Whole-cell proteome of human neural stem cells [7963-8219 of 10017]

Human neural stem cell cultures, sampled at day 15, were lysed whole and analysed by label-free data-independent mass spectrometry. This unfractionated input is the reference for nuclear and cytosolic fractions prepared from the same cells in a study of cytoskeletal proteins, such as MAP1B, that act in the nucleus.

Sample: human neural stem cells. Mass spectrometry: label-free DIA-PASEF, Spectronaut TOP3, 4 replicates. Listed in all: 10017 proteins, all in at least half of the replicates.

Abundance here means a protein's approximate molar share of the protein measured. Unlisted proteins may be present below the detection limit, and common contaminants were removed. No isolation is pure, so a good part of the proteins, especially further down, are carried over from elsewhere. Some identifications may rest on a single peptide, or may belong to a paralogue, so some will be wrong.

rank	symbol	name	abundance (ppm)	seen_in	annotated_in
7963	THEM4	Acyl-coenzyme A thioesterase THEM4	8.4	4/4	cell membrane and cell projection
7964	LGR4	Leucine-rich repeat-containing G-protein coupled receptor 4	8.4	4/4	cell membrane
7965	PREX1	Phosphatidylinositol 3,4,5-trisphosphate-dependent Rac exchanger 1 protein	8.4	4/4	cytoplasm and cytosol
7966	FMNL3	Formin-like protein 3	8.4	4/4	cytoplasm and cell membrane
7967	LGALS8	Galectin-8	8.4	4/4	cytoplasmic vesicle and cytoplasm
7968	MPND	MPN domain-containing protein	8.4	4/4	
7969	FIRRM	FIGNL1-interacting regulator of recombination and mitosis	8.4	4/4	chromosome and centromere
7970	GLYATL1	Glycine N-acyltransferase-like protein 1	8.3	4/4	
7971	TSPAN11	Tetraspanin-11	8.3	4/4	membrane
7972	SEMA5A	Semaphorin-5A	8.3	4/4	membrane
7973	S100A16	Protein S100-A16	8.3	4/4	nucleus and nucleolus
7974	PLXNC1	Plexin-C1	8.3	4/4	membrane
7975	TIMM10B	Mitochondrial import inner membrane translocase subunit Tim10 B	8.3	4/4	mitochondrion
7976	DGKH	Diacylglycerol kinase eta	8.3	3/4	cytoplasm and cell membrane
7977	PTER	N-acetyltaurine hydrolase	8.3	4/4	cytoplasm and cytosol
7978	ADAT1	tRNA-specific adenosine deaminase 1	8.3	4/4	
7979	SEPTIN12	Septin-12	8.3	4/4	cytoplasm and cytoskeleton
7980	GAS1	Growth arrest-specific protein 1	8.3	4/4	cell membrane
7981	CNOT6L	CCR4-NOT transcription complex subunit 6-like	8.3	4/4	cytoplasm and nucleus
7982	TMEM237	Transmembrane protein 237	8.3	4/4	membrane and cell projection
7983	LHX6	LIM/homeobox protein Lhx6	8.3	3/4	nucleus
7984	AMOTL1	Angiomotin-like protein 1	8.3	4/4	cell junction and tight junction
7985	PLEKHH1	Pleckstrin homology domain-containing family H member 1	8.3	4/4	
7986	ZNF696	Zinc finger protein 696	8.3	4/4	nucleus
7987	SLC25A44	Solute carrier family 25 member 44	8.3	4/4	mitochondrion
7988	CEP152	Centrosomal protein of 152 kDa	8.3	4/4	cytoplasm and cytoskeleton
7989	FAM98C	Protein FAM98C	8.3	4/4	
7990	SLC35C2	Solute carrier family 35 member C2	8.3	4/4	Golgi and endoplasmic reticulum
7991	SLC16A10	Monocarboxylate transporter 10	8.3	4/4	cell membrane and basolateral cell membrane
7992	LIPG	Endothelial lipase	8.3	4/4	secreted
7993	SYNJ2	Synaptojanin-2	8.3	4/4	cytoplasm and cell membrane
7994	RUSC2	AP-4 complex accessory subunit RUSC2	8.3	4/4	cytoplasm and cytosol
7995	PAFAH2	Platelet-activating factor acetylhydrolase 2, cytoplasmic	8.3	4/4	cytoplasm and membrane
7996	ZNF776	Zinc finger protein 776	8.3	4/4	nucleus
7997	RNF4	E3 ubiquitin-protein ligase RNF4	8.3	4/4	cytoplasm and nucleus
7998	OGFRL1	Opioid growth factor receptor-like protein 1	8.2	4/4	
7999	CD55	Complement decay-accelerating factor	8.2	4/4	cell membrane and secreted
8000	CTSH	Pro-cathepsin H	8.2	4/4	lysosome
8001	TEX2	Testis-expressed protein 2	8.2	4/4	endoplasmic reticulum and nucleus
8002	PEX2	Peroxisome biogenesis factor 2	8.2	4/4	peroxisome
8003	CA3	Carbonic anhydrase 3	8.2	4/4	cytoplasm
8004	ZFHX2	Zinc finger homeobox protein 2	8.2	4/4	nucleus
8005	PRKCE	Protein kinase C epsilon type	8.2	4/4	cytoplasm and cytoskeleton
8006	DCAF6	DDB1- and CUL4-associated factor 6	8.2	4/4	nucleus
8007	LAMA3	Laminin subunit alpha-3	8.2	4/4	secreted and extracellular space
8008	LMF1	Lipase maturation factor 1	8.2	4/4	endoplasmic reticulum
8009	PARD3B	Partitioning defective 3 homolog B	8.2	4/4	endomembrane system and cell junction
8010	ZNF32	Zinc finger protein 32	8.2	4/4	nucleus
8011	CDK18	Cyclin-dependent kinase 18	8.2	4/4	
8012	PREX2	Phosphatidylinositol 3,4,5-trisphosphate-dependent Rac exchanger 2 protein	8.2	4/4	
8013	MICA	MHC class I polypeptide-related sequence A	8.2	3/4	cell membrane and cytoplasm
8014	FRMD8	FERM domain-containing protein 8	8.2	4/4	cytoplasm and cytosol
8015	GDF11	Growth/differentiation factor 11	8.2	4/4	secreted
8016	TIMM9	Mitochondrial import inner membrane translocase subunit Tim9	8.2	4/4	mitochondrion
8017	IFRD2	Interferon-related developmental regulator 2	8.2	4/4	
8018	TET3	Methylcytosine dioxygenase TET3	8.2	4/4	nucleus and cytoplasm
8019	AFAP1L2	Actin filament-associated protein 1-like 2	8.2	4/4	cytoplasm
8020	DNAH10	Dynein axonemal heavy chain 10	8.2	4/4	cytoplasm and cytoskeleton
8021	CDR2	Cerebellar degeneration-related protein 2	8.2	4/4	
8022	AXIN1	Axin-1	8.2	4/4	cytoplasm and nucleus
8023	AADAT	Kynurenine/alpha-aminoadipate aminotransferase, mitochondrial	8.2	4/4	mitochondrion
8024	EBAG9	Receptor-binding cancer antigen expressed on SiSo cells	8.2	4/4	Golgi
8025	ZNF691	Zinc finger protein 691	8.2	4/4	nucleus
8026	PPP2R3B	Serine/threonine-protein phosphatase 2A regulatory subunit B'' subunit beta	8.2	4/4	nucleus
8027	GGACT	Gamma-glutamylaminecyclotransferase	8.2	4/4	
8028	PHETA1	Sesquipedalian-1	8.1	4/4	early endosome and recycling endosome
8029	BAHD1	Bromo adjacent homology domain-containing 1 protein	8.1	4/4	nucleus and chromosome
8030	SENP2	Sentrin-specific protease 2	8.1	4/4	nucleus and nuclear pore complex
8031	STAT6	Signal transducer and activator of transcription 6	8.1	4/4	cytoplasm and nucleus
8032	HMGXB4	HMG domain-containing protein 4	8.1	4/4	nucleus
8033	NPY2R	Neuropeptide Y receptor type 2	8.1	4/4	cell membrane
8034	CDH6	Cadherin-6	8.1	4/4	cell membrane
8035	S1PR3	Sphingosine 1-phosphate receptor 3	8.1	3/4	cell membrane
8036	RASA4	Ras GTPase-activating protein 4	8.1	3/4	cytoplasm and cytosol
8037	TPGS2	Tubulin polyglutamylase complex subunit 2	8.1	4/4	cytoplasm and cytoskeleton
8038	PRODH	Proline dehydrogenase 1, mitochondrial	8.1	4/4	mitochondrion
8039	LCA5	Lebercilin	8.1	4/4	cytoplasm and cytoskeleton
8040	ISG20L2	Interferon-stimulated 20 kDa exonuclease-like 2	8.1	4/4	nucleus and nucleolus
8041	SLC35E2B	Solute carrier family 35 member E2B	8.1	4/4	membrane
8042	RREB1	Ras-responsive element-binding protein 1	8.1	4/4	nucleus
8043	SLC9A8	Sodium/hydrogen exchanger 8	8.1	4/4	Golgi and endosome
8044	SGO1	Shugoshin 1	8.1	4/4	nucleus and chromosome
8045	PLCB4	1-phosphatidylinositol 4,5-bisphosphate phosphodiesterase beta-4	8.1	4/4	cell membrane
8046	S100PBP	S100P-binding protein	8.1	4/4	nucleus
8047	TMEM120B	Transmembrane protein 120B	8.1	4/4	nucleus
8048	FBXL3	F-box/LRR-repeat protein 3	8.1	4/4	nucleus and cytoplasm
8049	SPIRE1	Protein spire homolog 1	8.1	4/4	cytoplasm and cytoskeleton
8050	MIS18BP1	Mis18-binding protein 1	8.1	4/4	nucleus and chromosome
8051	ACYP2	Acylphosphatase-2	8.1	3/4	
8052	EPHB1	Ephrin type-B receptor 1	8.1	2/4	cell membrane and early endosome membrane
8053	TAF13	Transcription initiation factor TFIID subunit 13	8.1	4/4	nucleus
8054	PAIP2B	Polyadenylate-binding protein-interacting protein 2B	8	4/4	
8055	KLF12	Krueppel-like factor 12	8	4/4	nucleus
8056	MN1	Transcriptional activator MN1	8	4/4	nucleus
8057	KPNA5	Importin subunit alpha-6	8	4/4	cytoplasm
8058	PHF14	PHD finger protein 14	8	4/4	nucleus and chromosome
8059	PHF20L1	PHD finger protein 20-like protein 1	8	4/4	nucleus
8060	AKAP5	A-kinase anchor protein 5	8	4/4	postsynaptic recycling endosome membrane and cell projection
8061	P2RX4	P2X purinoceptor 4	8	4/4	cell membrane and lysosome
8062	DHRSX	Polyprenol dehydrogenase	8	4/4	lipid droplet and secreted
8063	DTNB	Dystrobrevin beta	8	4/4	cytoplasm and postsynaptic density
8064	GALNT4	Polypeptide N-acetylgalactosaminyltransferase 4	8	4/4	Golgi
8065	YPEL5	Protein yippee-like 5	8	4/4	nucleus and cytoplasm
8066	THBS3	Thrombospondin-3	8	4/4	
8067	APTX	Aprataxin	8	4/4	nucleus and nucleoplasm
8068	MFSD9	Major facilitator superfamily domain-containing protein 9	8	4/4	membrane
8069	ZFAND5	AN1-type zinc finger protein 5	8	4/4	cytoplasm
8070	SLC26A8	Testis anion transporter 1	8	2/4	membrane
8071	SNX25	Sorting nexin-25	8	4/4	endosome membrane
8072	ZNF91	Zinc finger protein 91	8	4/4	nucleus
8073	PRDM10	PR domain zinc finger protein 10	8	4/4	nucleus
8074	CADPS	Calcium-dependent secretion activator 1	8	4/4	synapse and cytoplasmic vesicle
8075	HSF2	Heat shock factor protein 2	8	4/4	cytoplasm and nucleus
8076	ARHGAP18	Rho GTPase-activating protein 18	8	4/4	cytoplasm
8077	SHANK2	SH3 and multiple ankyrin repeat domains protein 2	8	4/4	apical cell membrane and cytoplasm
8078	WDR45	WD repeat domain phosphoinositide-interacting protein 4	8	4/4	preautophagosomal structure and cytoplasm
8079	NHLRC3	NHL repeat-containing protein 3	8	4/4	secreted
8080	DUSP16	Dual specificity protein phosphatase 16	7.9	4/4	cytoplasm and nucleus
8081	SAMTOR	S-adenosylmethionine sensor upstream of mTORC1	7.9	4/4	
8082	PPP1R3F	Protein phosphatase 1 regulatory subunit 3F	7.9	4/4	membrane
8083	CNKSR2	Connector enhancer of kinase suppressor of ras 2	7.9	4/4	cytoplasm and membrane
8084	UST	Uronyl 2-sulfotransferase	7.9	4/4	Golgi
8085	ZSCAN25	Zinc finger and SCAN domain-containing protein 25	7.9	4/4	nucleus
8086	TRIM68	E3 ubiquitin-protein ligase TRIM68	7.9	4/4	cytoplasm and perinuclear region
8087	ODAD4	Outer dynein arm-docking complex subunit 4	7.9	4/4	cytoplasm and cytoskeleton
8088	CASD1	N-acetylneuraminate (7)9-O-acetyltransferase	7.9	4/4	Golgi
8089	TAF3	Transcription initiation factor TFIID subunit 3	7.9	4/4	nucleus
8090	WHR1	Winged helix repair factor 1	7.9	4/4	nucleus and cytoplasm
8091	GPATCH2L	G patch domain-containing protein 2-like	7.9	4/4	
8092	IGSF1	Immunoglobulin superfamily member 1	7.9	4/4	membrane and secreted
8093	BLTP3B	Bridge-like lipid transfer protein family member 3B	7.9	4/4	cytoplasm and cytosol
8094	METTL18	Histidine protein methyltransferase 1 homolog	7.9	4/4	cytoplasm and cytosol
8095	CYREN	Cell cycle regulator of non-homologous end joining	7.9	3/4	cytoplasm and nucleus
8096	TBCCD1	TBCC domain-containing protein 1	7.9	4/4	cytoplasm and cytoskeleton
8097	ARHGAP29	Rho GTPase-activating protein 29	7.9	4/4	
8098	EFCAB14	EF-hand calcium-binding domain-containing protein 14	7.9	4/4	
8099	ZNF850	Zinc finger protein 850	7.9	4/4	nucleus
8100	DUSP6	Dual specificity protein phosphatase 6	7.8	3/4	cytoplasm
8101	MFAP2	Microfibrillar-associated protein 2	7.8	4/4	secreted and extracellular space
8102	PTRH1	Peptidyl-tRNA hydrolase	7.8	4/4	
8103	KIAA1586	E3 SUMO-protein ligase KIAA1586	7.8	4/4	
8104	SLC38A2	Sodium-coupled neutral amino acid symporter 2	7.8	4/4	cell membrane
8105	N4BP2L2	NEDD4-binding protein 2-like 2	7.8	4/4	
8106	PSTPIP2	Proline-serine-threonine phosphatase-interacting protein 2	7.8	4/4	cytoplasm and membrane
8107	ZNF607	Zinc finger protein 607	7.8	4/4	nucleus
8108	MVP	Major vault protein	7.8	3/4	cytoplasm and nucleus
8109	SETD1B	Histone-lysine N-methyltransferase SETD1B	7.8	4/4	nucleus and chromosome
8110	ZNRF1	E3 ubiquitin-protein ligase ZNRF1	7.8	4/4	endosome and lysosome
8111	ALAS1	5-aminolevulinate synthase, non-specific, mitochondrial	7.8	4/4	mitochondrion
8112	LY6H	Lymphocyte antigen 6H	7.8	4/4	cell membrane
8113	ZNF277	Zinc finger protein 277	7.8	4/4	nucleus
8114	EFNA2	Ephrin-A2	7.8	4/4	cell membrane
8115	SHCBP1	SHC SH2 domain-binding protein 1	7.8	4/4	midbody and cytoplasm
8116	R3HDM2	R3H domain-containing protein 2	7.8	4/4	nucleus
8117	PCMTD1	Protein-L-isoaspartate O-methyltransferase domain-containing protein 1	7.8	4/4	cytoplasm and membrane
8118	CEP295	Centrosomal protein of 295 kDa	7.8	4/4	cytoplasm and cytoskeleton
8119	NAA38	N-alpha-acetyltransferase 38, NatC auxiliary subunit	7.8	4/4	cytoplasm and nucleus
8120	LDOC1	Protein LDOC1	7.8	4/4	nucleus
8121	NFAT5	Nuclear factor of activated T-cells 5	7.8	4/4	nucleus and cytoplasm
8122	ITFG2	KICSTOR complex protein ITFG2	7.8	4/4	lysosome
8123	TRAPPC14	Trafficking protein particle complex subunit 14	7.8	4/4	cytoplasm and cytoskeleton
8124	RTN4RL1	Reticulon-4 receptor-like 1	7.8	3/4	cell membrane and membrane raft
8125	LRFN1	Leucine-rich repeat and fibronectin type III domain-containing protein 1	7.8	4/4	membrane and synapse
8126	SLC26A2	Sulfate transporter	7.8	4/4	cell membrane and apical cell membrane
8127	TSR3	18S rRNA aminocarboxypropyltransferase	7.8	4/4	cytoplasm
8128	USP35	Ubiquitin carboxyl-terminal hydrolase 35	7.8	4/4	cytoplasm and mitochondrion
8129	C19orf12	Protein C19orf12	7.8	4/4	mitochondrion and endoplasmic reticulum
8130	PNPLA2	Patatin-like phospholipase domain-containing protein 2	7.8	4/4	lipid droplet and cell membrane
8131	FHIP2B	FHF complex subunit HOOK-interacting protein 2B	7.8	4/4	
8132	NCCRP1	F-box only protein 50	7.7	4/4	cytoplasm
8133	PEX6	Peroxisomal ATPase PEX6	7.7	4/4	cytoplasm and cytosol
8134	RBMS1	RNA-binding motif, single-stranded-interacting protein 1	7.7	4/4	nucleus
8135	DTX2	Probable E3 ubiquitin-protein ligase DTX2	7.7	4/4	cytoplasm and nucleus
8136	GAS7	Growth arrest-specific protein 7	7.7	4/4	cytoplasm
8137	SLC12A6	Solute carrier family 12 member 6	7.7	4/4	cell membrane and basolateral cell membrane
8138	MGAT5	Alpha-1,6-mannosylglycoprotein 6-beta-N-acetylglucosaminyltransferase A	7.7	4/4	Golgi and secreted
8139	UBE3B	Ubiquitin-protein ligase E3B	7.7	4/4	postsynaptic density
8140	ID3	DNA-binding protein inhibitor ID-3	7.7	3/4	nucleus
8141	EP400P1	Putative EP400-like protein	7.7	4/4	
8142	CNTNAP2	Contactin-associated protein-like 2	7.7	4/4	membrane and cell projection
8143	TPGS1	Tubulin polyglutamylase complex subunit 1	7.7	4/4	cytoplasm and cytoskeleton
8144	UBXN2A	UBX domain-containing protein 2A	7.7	4/4	Golgi and endoplasmic reticulum
8145	CPTP	Ceramide-1-phosphate transfer protein	7.7	4/4	cytoplasm and cytosol
8146	ILRUN	Protein ILRUN	7.7	4/4	cytoplasm and nucleus
8147	TRIM16	Tripartite motif-containing protein 16	7.7	3/4	cytoplasm
8148	MCUR1	Mitochondrial calcium uniporter regulator 1	7.7	4/4	mitochondrion
8149	PPP3CC	Serine/threonine-protein phosphatase 2B catalytic subunit gamma isoform	7.7	4/4	mitochondrion
8150	NKIRAS1	NF-kappa-B inhibitor-interacting Ras-like protein 1	7.7	4/4	cytoplasm
8151	ZCCHC7	Zinc finger CCHC domain-containing protein 7	7.7	4/4	nucleus and nucleolus
8152	ZBTB37	Zinc finger and BTB domain-containing protein 37	7.7	4/4	nucleus
8153	TUBE1	Tubulin epsilon chain	7.7	4/4	cytoplasm and cytoskeleton
8154	NBEAL1	Neurobeachin-like protein 1	7.7	4/4	
8155	ZMAT4	Zinc finger matrin-type protein 4	7.7	3/4	nucleus
8156	SH2B2	SH2B adapter protein 2	7.7	4/4	cytoplasm and cell membrane
8157	CAVIN1	Caveolae-associated protein 1	7.6	4/4	membrane and caveola
8158	HES4	Transcription factor HES-4	7.6	4/4	nucleus
8159	FAM110B	Protein FAM110B	7.6	4/4	cytoplasm and cytoskeleton
8160	KIAA0232	Uncharacterized protein KIAA0232	7.6	4/4	
8161	CLCN2	Chloride channel protein 2	7.6	4/4	cell membrane and basolateral cell membrane
8162	INVS	Inversin	7.6	3/4	cytoplasm and cytoskeleton
8163	LOXL1	Lysyl oxidase homolog 1	7.6	4/4	secreted and extracellular space
8164	ATXN7L2	Ataxin-7-like protein 2	7.6	4/4	
8165	DOCK4	Dedicator of cytokinesis protein 4	7.6	4/4	cell membrane and cell projection
8166	ZDHHC6	Palmitoyltransferase ZDHHC6	7.6	4/4	endoplasmic reticulum
8167	FBXL6	F-box/LRR-repeat protein 6	7.6	4/4	
8168	NACC2	Nucleus accumbens-associated protein 2	7.6	4/4	nucleus
8169	RADIL	Ras-associating and dilute domain-containing protein	7.6	4/4	
8170	SLC35C1	GDP-fucose transporter 1	7.6	4/4	Golgi
8171	DUSP14	Dual specificity protein phosphatase 14	7.6	4/4	
8172	WIPI1	WD repeat domain phosphoinositide-interacting protein 1	7.6	4/4	Golgi and endosome
8173	SOX12	Transcription factor SOX-12	7.6	4/4	nucleus
8174	SEMA6A	Semaphorin-6A	7.6	4/4	cell membrane
8175	RAMAC	RNA guanine-N7 methyltransferase activating subunit	7.6	4/4	nucleus
8176	CCDC32	Coiled-coil domain-containing protein 32	7.6	4/4	membrane and coated pit
8177	RMND5A	E3 ubiquitin-protein transferase RMND5A	7.6	4/4	nucleus and nucleoplasm
8178	DAP	Death-associated protein 1	7.6	4/4	
8179	REXO5	RNA exonuclease 5	7.6	4/4	
8180	RNF150	RING finger protein 150	7.6	4/4	membrane
8181	TCF7L2	Transcription factor 7-like 2	7.6	4/4	nucleus and pml body
8182	DTD2	D-aminoacyl-tRNA deacylase 2	7.6	4/4	cytoplasm
8183	ARHGEF25	Rho guanine nucleotide exchange factor 25	7.6	4/4	cell membrane and cytoplasm
8184	CLTCL1	Clathrin heavy chain 2	7.6	4/4	cytoplasmic vesicle membrane and membrane
8185	NADK	NAD kinase	7.6	4/4	
8186	LATS1	Serine/threonine-protein kinase LATS1	7.6	4/4	cytoplasm and cytoskeleton
8187	ZNF195	Zinc finger protein 195	7.6	4/4	nucleus
8188	TRAF4	TNF receptor-associated factor 4	7.6	4/4	cytoplasm and nucleus
8189	ASB6	Ankyrin repeat and SOCS box protein 6	7.6	4/4	cytoplasm
8190	MIDN	Midnolin	7.6	4/4	nucleus and nucleolus
8191	NLGN4X	Neuroligin-4, X-linked	7.6	4/4	cell membrane and postsynaptic density membrane
8192	NEURL4	Neuralized-like protein 4	7.6	4/4	cytoplasm and cytoskeleton
8193	ALKBH3	Alpha-ketoglutarate-dependent dioxygenase alkB homolog 3	7.6	4/4	nucleus and cytoplasm
8194	FKBP14	Peptidyl-prolyl cis-trans isomerase FKBP14	7.6	4/4	endoplasmic reticulum
8195	TBKBP1	TANK-binding kinase 1-binding protein 1	7.6	4/4	
8196	ZBED4	Zinc finger BED domain-containing protein 4	7.6	4/4	nucleus and cytoplasm
8197	MARVELD2	MARVEL domain-containing protein 2	7.5	4/4	cell membrane and cell junction
8198	MAST2	Microtubule-associated serine/threonine-protein kinase 2	7.5	4/4	cytoplasm and cytoskeleton
8199	TAP1	Antigen peptide transporter 1	7.5	4/4	endoplasmic reticulum
8200	TRAF7	E3 ubiquitin-protein ligase TRAF7	7.5	4/4	cytoplasmic vesicle and cytoplasm
8201	TRIM56	E3 ubiquitin-protein ligase TRIM56	7.5	4/4	cytoplasm
8202	NAGPA	N-acetylglucosamine-1-phosphodiester alpha-N-acetylglucosaminidase	7.5	4/4	Golgi
8203	CDC6	Cell division control protein 6 homolog	7.5	4/4	nucleus and cytoplasm
8204	PDE1B	Dual specificity calcium/calmodulin-dependent 3',5'-cyclic nucleotide phosphodiesterase 1B	7.5	4/4	cytoplasm and cytosol
8205	SCN11A	Sodium channel protein type 11 subunit alpha	7.5	3/4	cell membrane
8206	RNF26	E3 ubiquitin-protein ligase RNF26	7.5	4/4	endoplasmic reticulum
8207	TSPYL2	Testis-specific Y-encoded-like protein 2	7.5	4/4	nucleus and cytoplasm
8208	FAM135A	Protein FAM135A	7.5	4/4	
8209	CRY2	Cryptochrome-2	7.5	4/4	cytoplasm and nucleus
8210	MIER2	Mesoderm induction early response protein 2	7.5	4/4	nucleus
8211	RANGRF	Ran guanine nucleotide release factor	7.5	4/4	nucleus and cytoplasm
8212	ZBTB24	Zinc finger and BTB domain-containing protein 24	7.5	4/4	nucleus
8213	SCARA3	Scavenger receptor class A member 3	7.5	4/4	endoplasmic reticulum and Golgi
8214	AGFG2	Arf-GAP domain and FG repeat-containing protein 2	7.5	4/4	
8215	CYB5D2	Neuferricin	7.5	4/4	secreted
8216	PLEKHJ1	Pleckstrin homology domain-containing family J member 1	7.5	4/4	
8217	FAM131B	Protein FAM131B	7.5	4/4	
8218	ATP8B2	Phospholipid-transporting ATPase ID	7.5	4/4	cell membrane and endoplasmic reticulum
8219	ERRFI1	ERBB receptor feedback inhibitor 1	7.5	4/4	cytoplasm and cell membrane